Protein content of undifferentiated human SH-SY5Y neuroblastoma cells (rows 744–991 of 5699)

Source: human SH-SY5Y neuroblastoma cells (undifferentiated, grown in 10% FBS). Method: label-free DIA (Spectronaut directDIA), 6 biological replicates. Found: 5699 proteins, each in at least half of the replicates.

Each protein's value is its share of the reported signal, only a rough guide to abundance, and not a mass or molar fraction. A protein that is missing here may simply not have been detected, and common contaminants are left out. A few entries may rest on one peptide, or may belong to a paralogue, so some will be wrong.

rank	gene	share (%)
744	SARS1	0.024
745	ATP5PO	0.024
746	PFAS	0.024
747	ENO2	0.024
748	RAB7A	0.024
749	DPP7	0.024
750	GLS	0.024
751	HAT1	0.024
752	CSNK2B	0.024
753	ASAH1	0.024
754	POLR2E	0.024
755	LONP1	0.024
756	WARS1	0.024
757	ATP1A1	0.024
758	FBLL1	0.024
759	UBA2	0.024
760	RECQL	0.024
761	MTCH2	0.024
762	NUTF2	0.024
763	SUCLA2	0.023
764	ADAR	0.023
765	NENF	0.023
766	SF3B4	0.023
767	CSDE1	0.023
768	SNRNP70	0.023
769	GNPDA1	0.023
770	LSM8	0.023
771	SNRPE	0.023
772	SAR1A	0.023
773	MANF	0.023
774	RAB5C	0.023
775	FLOT1	0.023
776	PHF5A	0.023
777	UCHL5	0.023
778	NSF	0.023
779	ADD1	0.023
780	RPS29	0.023
781	NUP155	0.023
782	HPCAL1	0.023
783	NEFL	0.023
784	ANP32E	0.023
785	PSMB4	0.023
786	MYG1	0.023
787	SERBP1	0.023
788	NOC2L	0.023
789	DPYSL4	0.023
790	WDR77	0.023
791	ETFA	0.022
792	VARS1	0.022
793	CAPZB	0.022
794	SSR4	0.022
795	WDR18	0.022
796	RPL9	0.022
797	OLA1	0.022
798	USP14	0.022
799	RPS17	0.022
800	COX4I1	0.022
801	DYNC1LI1	0.022
802	KDM1A	0.022
803	STRAP	0.022
804	SRC	0.022
805	KYAT3	0.022
806	ATXN10	0.022
807	CELF1	0.022
808	CHCHD2	0.022
809	ALDH7A1	0.022
810	GNAI3	0.022
811	DEK	0.022
812	NUP98	0.022
813	LMAN2	0.022
814	DDX19A	0.022
815	API5	0.022
816	PPP5C	0.022
817	MARS1	0.022
818	SPG21	0.022
819	RFC5	0.022
820	OXCT1	0.022
821	MOB4	0.022
822	SMARCC1	0.022
823	NHERF1	0.022
824	MAP2K6	0.022
825	TPP2	0.022
826	HMGB3	0.021
827	KIF5C	0.021
828	KPNA6	0.021
829	IMPA1	0.021
830	TARS1	0.021
831	PTK2	0.021
832	PHYHIP	0.021
833	RAD21	0.021
834	MYDGF	0.021
835	ETFB	0.021
836	PSMD3	0.021
837	RPS10	0.021
838	TCERG1	0.021
839	RPL18A	0.021
840	MSH6	0.021
841	EIF3K	0.021
842	DLAT	0.021
843	SEC23B	0.021
844	RPA1	0.021
845	FTSJ3	0.021
846	MDN1	0.021
847	ADSS2	0.021
848	BOP1	0.021
849	LYPLA1	0.021
850	ARPC2	0.021
851	ERO1A	0.021
852	CNDP2	0.021
853	DDX23	0.021
854	SMC2	0.02
855	GSR	0.02
856	MAT2B	0.02
857	CPSF7	0.02
858	GAR1	0.02
859	ERP44	0.02
860	PMPCB	0.02
861	NT5DC2	0.02
862	COPB1	0.02
863	GFM1	0.02
864	FIP1L1	0.02
865	RPS23	0.02
866	LSM6	0.02
867	RIF1	0.02
868	YLPM1	0.02
869	S100A6	0.02
870	SON	0.02
871	DNM3	0.02
872	TMSB4X	0.02
873	ECHS1	0.02
874	RPL35	0.02
875	PHYHIPL	0.02
876	GSTM2	0.02
877	UBL5	0.02
878	SNX3	0.02
879	DDC	0.02
880	LYN	0.02
881	NUP37	0.02
882	DHX16	0.02
883	BZW2	0.02
884	SREK1	0.02
885	CCAR1	0.02
886	RFC2	0.02
887	SNRPF	0.02
888	SNRPA1	0.02
889	EEF1A2	0.02
890	PAFAH1B2	0.02
891	TMOD3	0.02
892	THOC5	0.02
893	UBR7	0.02
894	DDX39A	0.019
895	NDUFAB1	0.019
896	DDOST	0.019
897	CDK11B	0.019
898	MAGOH	0.019
899	SERPINB6	0.019
900	TP53BP1	0.019
901	SNRPA	0.019
902	SDHA	0.019
903	LRRC59	0.019
904	PSMA2	0.019
905	H1-10	0.019
906	COPS4	0.019
907	NDUFS1	0.019
908	ADRM1	0.019
909	ISYNA1	0.019
910	LARS1	0.019
911	OXSR1	0.019
912	CPNE1	0.019
913	RPA3	0.019
914	DDAH2	0.019
915	HNRNPUL1	0.019
916	FHL1	0.019
917	NUP107	0.019
918	UBFD1	0.019
919	VCL	0.019
920	CRIP2	0.019
921	GCSH	0.019
922	GAA	0.019
923	ZNF207	0.019
924	IARS2	0.019
925	GLRX3	0.019
926	GOT1	0.019
927	UGGT1	0.019
928	CFL2	0.019
929	EIF1AX	0.019
930	STXBP1	0.019
931	SMARCC2	0.019
932	UBTF	0.019
933	PLXNB2	0.018
934	TCEA1	0.018
935	AK3	0.018
936	RPS24	0.018
937	FLNB	0.018
938	HSP90AB4P	0.018
939	TAGLN	0.018
940	NUP50	0.018
941	NUDT5	0.018
942	PGM2	0.018
943	PFKP	0.018
944	GSTK1	0.018
945	SEC24C	0.018
946	ARPC3	0.018
947	APEH	0.018
948	FKBP10	0.018
949	WDR43	0.018
950	ELOC	0.018
951	VBP1	0.018
952	SMU1	0.018
953	CTBP1	0.018
954	GNL3	0.018
955	SYNPO	0.018
956	PSMD7	0.018
957	LSM7	0.018
958	IRGQ	0.018
959	DECR1	0.018
960	FKBP2	0.018
961	SH3BGRL	0.018
962	DYNC1LI2	0.018
963	MAP4	0.018
964	RNPEP	0.018
965	CIRBP	0.018
966	PYGB	0.018
967	PPP2R2A	0.018
968	HSPBP1	0.018
969	TCOF1	0.018
970	A0A096LPI6	0.018
971	AGPS	0.018
972	DDX42	0.018
973	HMGCS1	0.018
974	PELP1	0.018
975	FXR1	0.018
976	PCNP	0.018
977	GPS1	0.018
978	RAB2A	0.018
979	GNAI1	0.018
980	STAT1	0.018
981	ECI1	0.018
982	NCOA5	0.018
983	IPO9	0.017
984	UBE2E1	0.017
985	PSMD11	0.017
986	UBXN1	0.017
987	DYNC1I2	0.017
988	NEFM	0.017
989	LUC7L	0.017
990	PC	0.017
991	GTF2H5	0.017